Title: Homo sapiens ZNRF2, E3 ubiquitin-protein ligase ZNRF2

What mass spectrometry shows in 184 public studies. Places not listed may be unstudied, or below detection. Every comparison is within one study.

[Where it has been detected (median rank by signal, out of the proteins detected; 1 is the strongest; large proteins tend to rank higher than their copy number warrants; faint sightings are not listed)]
* OVCAR-8 cells — no. 1400 of 6000 (1 study)
* NCI-H660 cells — no. 2800 of 9500 (1 study)
* jejunal enterocytes — no. 2300 of 6200 (1 study)
* memory T cells — no. 2300 of 5500 (1 study)
* SCaBER cells — no. 2500 of 5400 (1 study)
* kidney tubules — no. 2400 of 5000 (1 study)
* bone marrow plasma cells — no. 1800 of 2800 (1 study)
* jejunal mucosa — no. 2800 of 6400 (1 study)
* monocyte-derived macrophages — no. 2600 of 5700 (4 studies, 2000 to 4100)
* diffuse intrinsic pontine glioma cells — no. 2200 of 3800 (1 study)
* MD55A3 cells — no. 3200 of 7700 (1 study)
* ABC-1 cells — no. 2100 of 3300 (1 study)
* SCC61 cells — no. 2100 of 3300 (1 study)
* RERF-LC-KJ cells — no. 2200 of 3300 (1 study)
* kidney — no. 2700 of 4500 (1 study)
* LP-1 cells — no. 3600 of 8100 (1 study)
* colorectal adenoma — no. 2900 of 5200 (2 studies, 2700 to 3100)
* colon goblet cells — no. 3400 of 6800 (1 study)
* KCNR cells — no. 3900 of 8700 (1 study)
* THP-1 macrophages — no. 3100 of 5500 (3 studies, 1300 to 3200)
* MDA-MB-468 cells — no. 3600 of 7400 (2 studies, 2000 to 5300)
* cervical squamous cell carcinoma cells — no. 3400 of 6300 (1 study)
* THP-1 cells — no. 3300 of 6100 (7 studies, 1900 to 4800)
* jejunal enteroids — no. 3500 of 6700 (1 study)
* BT-474 cells — no. 3900 of 8000 (2 studies, 3000 to 4700)
* MM.1S cells — no. 3600 of 6800 (3 studies, 3200 to 4200)
* liver — no. 3200 of 5400 (2 studies, 3000 to 3400)
* COR-L24 cells — no. 4000 of 8500 (1 study)
* Panc-1 cells — no. 3700 of 7200 (4 studies, 3500 to 6000)
* T cells — no. 3200 of 5400 (1 study)
* NIH:OVCAR-3 cells — no. 3100 of 4900 (1 study)
* HT-29 cells — no. 4200 of 9100 (3 studies, 3300 to 5900)
* breast tumor — no. 3100 of 4900 (3 studies, 3000 to 3800)
* heart left ventricle — no. 3300 of 5500 (1 study)
* cultured adipocytes — no. 3500 of 6000 (1 study)
* pancreatic islets — no. 3800 of 6900 (1 study)
* microglia — no. 3800 of 7200 (1 study)
* A431 cells — no. 4100 of 8000 (2 studies, 3400 to 4700)
* T2 cells — no. 3200 of 4700 (1 study)
* DAOY cells — no. 3900 of 7000 (1 study)
* CaOV3 cells — no. 3300 of 5000 (1 study)
* LS180 cells — no. 4900 of 11000 (1 study)
* Huh7 cells — no. 4700 of 9800 (3 studies, 4600 to 6700)
* KURAMOCHI cells — no. 3400 of 5100 (1 study)
* pancreas — no. 3700 of 6200 (3 studies, 2200 to 3800)
* SK-OV-3 cells — no. 3300 of 4900 (1 study)
* MAST109 cells — no. 4500 of 8700 (1 study)
* Mast97 cells — no. 4500 of 8700 (1 study)
* peripheral blood mononuclear cells — no. 4000 of 6600 (1 study)
* pleura — no. 3600 of 5500 (1 study)
* testis — no. 3700 of 5700 (1 study)
* head and neck squamous cell carcinoma tumor — no. 4700 of 9200 (1 study)
* K562 cells — no. 4200 of 7500 (5 studies, 3200 to 5200)
* colon organoids — no. 4300 of 7400 (1 study)
* temporal cortex — no. 3600 of 5300 (1 study)
* kidney cortex — no. 3900 of 6200 (1 study)
* MV4-11 cells — no. 4300 of 7400 (3 studies, 3400 to 5300)
* colorectal tumor — no. 5000 of 10000 (1 study)
* embryonic stem cells — no. 4300 of 7200 (1 study)
* telencephalic organoids — no. 3900 of 5900 (1 study)
* Jurkat cells — no. 4400 of 7500 (6 studies, 3600 to 6000)
* SK-MEL-28 cells — no. 5400 of 11000 (1 study)
* OPM-2 cells — no. 4600 of 8100 (1 study)
* exocrine pancreas parenchyma — no. 4000 of 5900 (1 study)
* lung tumor — no. 4000 of 5800 (2 studies, 3300 to 4600)
* exocrine pancreas — no. 4300 of 6700 (1 study)
* SK-MEL-2 cells — no. 4700 of 8000 (1 study)
* A-498 cells — no. 4500 of 7400 (1 study)
* intestinal organoid monolayers (Homo sapiens with microbial community) — no. 4200 of 6300 (1 study)
* medulloblastoma — no. 4800 of 8200 (1 study)
* HAP1 cells — no. 4800 of 8100 (4 studies, 4200 to 5500)
* induced pluripotent stem cells — no. 4700 of 7800 (5 studies, 3100 to 5100)
* iPSC-derived dopaminergic neurons — no. 5000 of 8800 (1 study)
* embryoid bodies — no. 4500 of 7200 (1 study)
* JJN-3 cells — no. 4900 of 8400 (1 study)
* medulloblastoma tumor — no. 4800 of 8300 (1 study)
* A549 cells — no. 4800 of 7900 (7 studies, 3600 to 5600)
* U1 cells (Homo sapiens with Human immunodeficiency virus 1) — no. 4300 of 6400 (1 study)
* NCI-H1975 cells — no. 4800 of 7900 (1 study)
* kidney tubulointerstitium — no. 4500 of 6800 (1 study)
* LNCaP cells — no. 5100 of 8800 (1 study)
* H460 cells — no. 4400 of 6500 (1 study)
* 1321N1 cells — no. 5800 of 11000 (1 study)
* PC-3 cells — no. 4900 of 7700 (2 studies, 4300 to 5400)
* urothelial cells — no. 4800 of 7500 (1 study)
* SH-SY5Y cells — no. 5300 of 9000 (2 studies, 4400 to 6200)
* AML cells — no. 4600 of 6600 (1 study)
* MCF-7 cells — no. 4900 of 7600 (4 studies, 3400 to 5300)
* SNU-C5 cells (Homo sapiens with Escherichia coli) — no. 5400 of 9100 (1 study)
* HEK293 cells — no. 4800 of 7200 (9 studies, middle half 3800 to 4900)
* A375 cells — no. 4900 of 7400 (2 studies, 4300 to 5400)
* induced neurons — no. 5300 of 8700 (2 studies, 4800 to 5800)
* skin organoid epidermis — no. 4800 of 7100 (1 study)
* SNU-C5 cells — no. 5100 of 8000 (1 study)
* SW480 cells — no. 5100 of 7900 (3 studies, 3600 to 5500)
* A2780 cells — no. 4900 of 7300 (1 study)
* U937 cells — no. 4900 of 7300 (1 study)
* urothelial cells (Homo sapiens with BK polyomavirus) — no. 5000 of 7500 (1 study)
* T-REx-293 cells — no. 5500 of 8900 (1 study)
* HEK293T cells — no. 5100 of 7500 (4 studies, 4000 to 5300)
* mammary xenograft tumor (Homo sapiens with Mus musculus) — no. 5300 of 8100 (1 study)
* iPSC-derived cardiomyocytes — no. 6300 of 11000 (1 study)
* iPSC-derived neural cells — no. 5500 of 8300 (1 study)
* NCI-H2030 cells — no. 5500 of 7900 (1 study)
* NCI-H929 cells — no. 5800 of 8500 (1 study)
* iPSC-derived macrophages — no. 6000 of 9100 (1 study)
* HCT116 cells — no. 6000 of 8800 (4 studies, 4600 to 6200)
* MDA-MB-231 cells — no. 6300 of 9300 (3 studies, 4000 to 6400)
* Merkel cell carcinoma xenograft tumor (Homo sapiens with Mus musculus) — no. 6800 of 11000 (1 study)

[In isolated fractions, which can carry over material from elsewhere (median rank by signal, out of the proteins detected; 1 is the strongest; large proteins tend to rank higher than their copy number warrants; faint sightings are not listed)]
* P493-6 cells, membranes — no. 460 of 2700 (1 study)

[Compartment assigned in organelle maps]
* plasma membrane — U2OS cells, THP-1 cells
* cytosol — NCI-H1975 cells, NCI-H2009 cells

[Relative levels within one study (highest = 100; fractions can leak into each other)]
* haematopoietic and lymphoid cancer cell lines 100, upper aerodigestive tract cancer cell lines 73, stomach cancer cell lines 73, biliary tract cancer cell lines 67, down to thyroid cancer cells 15
* HCC70 cells 100, SK-BR-3 cells 52, HCC1954 cells 49, HCC1569 cells 41, down to LCC2 cells 30
* HCC1419 cells 100, BT-20 cells 89, CAL-51 cells 82, MCF7 cells 60, down to HCC1143 cells 46
* HT-29 cells 100, induced pluripotent stem cells 43, RKO cells 15
* SK-MEL-3 cells 100, SK-MEL-1 cells 74, G-361 cells 64, SH-4 cells 43, down to A375 cells 38
* COG-LL-394h cells 100, COG-LL-402h cells 72, MHH-CALL-3 cells 64, SUP-B15 cells 63, down to SEM cells 30
* COR-L24 cells 100, TT cells 22, SU.86.86 cells 14, KYSE-270 cells 10
* CAL-33 cells 100, Jurkat cells 43, SK-N-AS cells 30, HEK293T cells 20
* SNU-387 cells 100, Hep3B cells 48, Huh7 cells 43, PH5CH hepatocytes 37, down to HuH-6 cells 13
* A431 cells 100, SK-MEL-2 cells 47, MCF7 cells 44, NCI-H1975 cells 43, down to SK-MEL-147 cells 19
* SNU-387 cells 100, Hep3B cells 49, PH5CM-LTb1 cells 47, PH5CH-LTm cells 46, down to Huh-6 cells 13

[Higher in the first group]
* differentiated cells vs stem cells [differentiated epithelial cells of human colon organoids grown in vitro vs stem cells of human colon organoids grown in vitro]: 1.5× (n=3)
* embryoid body differentiation vs undifferentiated stem cells [embryoid bodies differentiated from human HS980 embryonic stem cells vs human HS980 embryonic stem cells]: 1.6× (n=3)
* doxycycline-induced EWSR1-FLI1 knockdown vs untreated [human EW-7 Ewing sarcoma cells with doxycycline-inducible EWSR1-FLI1 shRNA]: 3.2× (n=3)
* day 1 vs day 0 of neuronal differentiation [H9 human embryonic stem cells differentiating into induced neurons by NGN2 induction]: 1.9× (n=2)
* day 2 vs day 0 of neuronal differentiation [H9 human embryonic stem cells differentiating into induced neurons by NGN2 induction]: 1.6× (n=2)
* day 4 vs day 0 of neuronal differentiation [H9 human embryonic stem cells differentiating into induced neurons by NGN2 induction]: 2.1× (n=2)
* day 6 vs day 0 of neuronal differentiation [H9 human embryonic stem cells differentiating into induced neurons by NGN2 induction]: 2.2× (n=2); this study has 3 more such comparisons
* day 7 of neuronal induction vs undifferentiated iPSCs [human iPSC-derived cells carrying doxycycline-inducible NGN2, cultured feeder-free]: 1.7× (n=3)
* iPSC 201B7 vs parental dermal fibroblasts [human induced pluripotent stem cells 201B7 vs human dermal fibroblasts HDF1388 in culture]: quantified only in iPSC (n=3)
* compound T (48 h) vs DMSO [human LNCaP cells]: 1.6× (n=3)
* M1 polarization (LPS + IFN-gamma) vs M2 polarization (IL-4 + IL-13) [in vitro polarized macrophages derived from blood monocytes of healthy donors]: 2.5× (n=3)
* JNJ-64619178 plus indisulam (96 h) vs DMSO [human PSN1 pancreatic cancer cells]: 2× (n=8)
* day 18 vs day 0 of neuronal induction, 2D culture [human ReNcell neural stem cells differentiated into neurons]: 1.7× (n=2)
* rosiglitazone vs DMSO (8 days) [in vitro differentiated human SGBS adipocytes]: 2.8× (n=3)
* 10 µM TBBPS vs DMSO (8 days) [in vitro differentiated human SGBS adipocytes]: 3.9× (n=4)
* differentiated vs undifferentiated, wild type [human SH-SY5Y neuroblastoma cells]: quantified only in Diff WT (n=3)
* tRNALeu(TAA) transfection vs no tRNA, both with 100 nM camptothecin [human TOV-112D ovarian cancer cells treated with transfection reagent]: 1.5× (n=3)

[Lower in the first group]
* 22Rv1 prostate cancer cells vs benign RWPE-1 cells, both in MEM [human 22Rv1 prostate cancer cells vs human RWPE-1 benign prostate epithelial cells]: 4.2× (n=3)
* imatinib-resistant ImR vs parental K562, both drug-free [human K562 chronic myeloid leukemia cells and their imatinib-resistant derivative ImR]: 2× (n=4)
* MALAT1 knockdown vs negative control [human LM3 hepatocellular carcinoma cells]: 2× (n=3)
* LNCaP prostate cancer cells vs benign RWPE-1 cells, both in MEM [human LNCaP prostate cancer cells vs human RWPE-1 benign prostate epithelial cells]: 4.6× (n=3)
* tamoxifen-resistant (TAMR) vs parental, both serum-starved and unstimulated [human MCF7 breast cancer cells]: 1.5× (n=3)
* ALKAL2 with lorlatinib vs ALKAL2 alone, 24 h [human NB1 neuroblastoma cells]: 1.4× (n=2)
* 100 nM IMP1088 for 18 h vs DMSO [membrane proteins enriched by Triton X-114 phase separation from human P493-6 cells]: 3× (n=4)
* day 18 vs day 0 of neuronal induction, 3D culture [human ReNcell neural stem cells differentiated into neurons]: 1.7× (n=2)
* etoposide-resistant WERI-ETOR vs parental WERI-RB1 [human WERI-RB1 retinoblastoma cells]: 1.6× (n=5)

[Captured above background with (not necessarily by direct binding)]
* APEX2-ULK1 vs APEX2 alone, both with FIP200 siRNA [APEX2 proximity-labelling streptavidin pull-downs from human HEK293 Flp-In T-REx cells]: 2.8× (n=3)
* K57A-Rlig1 pull-down vs bead control, unstressed cells [pull-downs with recombinant K57A-Rlig1 from lysates of human HEK293 Rlig1-knockout cells vs pull-downs with beads alone from lysates of human HEK293 Rlig1-knockout cells]: quantified only in K57A-Rlig1 (n=3)
* K57A-Rlig1 pull-down vs bead control, menadione-treated cells [pull-downs with recombinant K57A-Rlig1 from lysates of human HEK293 Rlig1-knockout cells vs pull-downs with beads alone from lysates of human HEK293 Rlig1-knockout cells]: quantified only in K57A-Rlig1 (n=3)
* late endosome/lysosome APEX2 (LAMTOR1) vs cytosolic APEX2 (NES) [streptavidin pull-downs of APEX2-biotinylated proteins from human HEK293T cells]: 3.4× (n=3)

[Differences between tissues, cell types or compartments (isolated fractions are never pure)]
* isolated cerebral vessels vs bulk cortical tissue [cortical brain tissue of healthy adult humans]: 5× lower (n=4)
* HT-29 cells vs iPSCs [Homo sapiens]: 2.3× higher (n=3)
* 30,000 g pellet vs 10,000 g pellet [extracellular vesicles from conditioned medium of human Jurkat cells]: 1.8× higher (n=3)
* 100,000 g pellet vs 10,000 g pellet [extracellular vesicles from conditioned medium of human Jurkat cells]: 2.7× higher (n=3)

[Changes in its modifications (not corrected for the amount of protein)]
* S135 phosphorylation (Q8NHG8): hypoxia and glucose deprivation vs normoxia and glucose-replete [human 5637 bladder cancer cells]: 2× lower (n=3)
* S135 phosphorylation (Q8NHG8): 10% serum (10 min) vs untreated [human DLD-1 cells]: 1.7× lower (n=4)
* S135 phosphorylation (Q8NHG8): okadaic acid vs untreated [human retinal pigment epithelial cells]: 1.3× lower (n=3)
* S135 phosphorylation (Q8NHG8): DYRK1A(WT)-SFB overexpression vs parental [human RPE-1 retinal pigment epithelial cells]: 1.5× lower (n=4)
* S135 phosphorylation (Q8NHG8): kinase-dead DYRK1A(K188R)-SFB vs wild-type DYRK1A-SFB overexpression [human RPE-1 retinal pigment epithelial cells]: 1.4× higher (n=4)
* S135 phosphorylation (Q8NHG8): differentiated adipocytes (solvent) vs preadipocytes [differentiated human SGBS adipocytes at day 12 vs human SGBS preadipocytes]: 1.9× higher (n=4)
* S145 phosphorylation (Q8NHG8): 4 days vs 0 min of differentiation [human pluripotent stem cells differentiating into cerebral organoids]: 1.5× lower (n=4)
* S145 phosphorylation (Q8NHG8): 8 days vs 0 min of differentiation [human pluripotent stem cells differentiating into cerebral organoids]: 1.6× lower (n=4)
* S145 and/or S151 phosphorylation (Q8NHG8): orthochromatic stage vs polychromatophilic stage [FACS-sorted erythroid cells from in vitro differentiation of human CD34+ hematopoietic stem and progenitor cells]: 2.1× higher (n=4)
* S145 and/or S151 phosphorylation (Q8NHG8): monkeypox virus infection (24 h) vs mock [human foreskin fibroblast HFF-1 cells]: 3.3× higher (n=5)
* S145 and/or S151 phosphorylation (Q8NHG8): cisplatin for 24 h vs untreated, V5 control cells [human OVCAR5 ovarian cancer cells]: 2.2× lower (n=4)
* S145 and/or S151 phosphorylation (Q8NHG8): cisplatin for 24 h vs untreated, V5-CT45 cells [human OVCAR5 ovarian cancer cells]: 3.8× lower (n=4)
* S151 phosphorylation (Q8NHG8): 4 days vs 0 min of differentiation [human pluripotent stem cells differentiating into cerebral organoids]: 2× lower (n=4)
* S151 phosphorylation (Q8NHG8): 8 days vs 0 min of differentiation [human pluripotent stem cells differentiating into cerebral organoids]: 2.1× lower (n=4)
* S19 phosphorylation (Q8NHG8): CRP-XL (10 µg/ml, 5 min) vs resting [washed blood platelets from healthy adult volunteers]: 2.1× higher (n=5)
* S19 phosphorylation (Q8NHG8): 10% serum (10 min) vs untreated [human ML-1 cells]: 1.9× higher (n=4)
* S19 phosphorylation (Q8NHG8): SCF (8 min) vs untreated [human skin-derived mast cells cultured from skin]: 2.8× higher (n=3)
* S19 phosphorylation (Q8NHG8): SCF (30 min) vs untreated [human skin-derived mast cells cultured from skin]: 2.5× higher (n=3)
* S19 phosphorylation (Q8NHG8): SCF (8 min) vs untreated [human skin-derived mast cells cultured from foreskin tissue]: 2.8× higher (n=3)
* S19 phosphorylation (Q8NHG8): SCF (30 min) vs untreated [human skin-derived mast cells cultured from foreskin tissue]: 2.5× higher (n=3)
* S82 phosphorylation (Q8NHG8): HBSS starvation (1 h) vs fed DMEM [human A549 cells]: 2.1× higher (n=6)
* S82 phosphorylation (Q8NHG8): 30 min anti-IgM stimulation vs unstimulated, both with DMSO solvent [human BL-2 Burkitt lymphoma cells]: 1.6× higher (n=2)
* S82 phosphorylation (Q8NHG8): CRP-XL (10 µg/ml, 5 min) vs resting [washed blood platelets from healthy adult volunteers]: 2.8× higher (n=5)
* S82 phosphorylation (Q8NHG8): 10% serum (10 min) vs untreated [human HaCaT cells]: 2.5× higher (n=4)
* S82 phosphorylation (Q8NHG8): cisplatin for 24 h vs untreated, V5-CT45 cells [human OVCAR5 ovarian cancer cells]: 1.7× lower (n=4)
* S82 phosphorylation (Q8NHG8): USP7 inhibitor (4 h) vs untreated [human retinal pigment epithelial cells]: 1.4× lower (n=2)
* S82 phosphorylation (Q8NHG8): okadaic acid vs untreated [human retinal pigment epithelial cells]: 1.4× lower (n=3)
* S82 phosphorylation (Q8NHG8): DYRK1B-SFB overexpression (doxycycline, 36 h) vs DYRK1B control line [human RPE1 epithelial cells]: 1.3× lower (n=2)
* S82 phosphorylation (Q8NHG8): 2 µM rosiglitazone vs solvent control [differentiated human SGBS adipocytes at day 12]: 2.9× higher (n=4)
* S82 phosphorylation (Q8NHG8): SCF (30 min) vs untreated [human skin-derived mast cells cultured from skin]: 3.2× higher (n=3)
* S82 phosphorylation (Q8NHG8): SCF (30 min) vs untreated [human skin-derived mast cells cultured from foreskin tissue]: 3.2× higher (n=3)
* S82 phosphorylation (Q8NHG8): LB-100 (4 µM, 12 h) vs untreated [human SW-480 colorectal adenocarcinoma cells]: quantified only in untreated (n=4)
* S89 phosphorylation (Q8NHG8): 10% serum (10 min) vs untreated [human BT-474 cells]: 2.9× lower (n=4)
* S89 phosphorylation (Q8NHG8): 10% serum (10 min) vs untreated [human ML-1 cells]: 1.7× lower (n=4)
* Y18 phosphorylation (Q8NHG8): 10% serum (10 min) vs untreated [human cardiac myocytes (HCM) in culture]: 10× higher (n=4)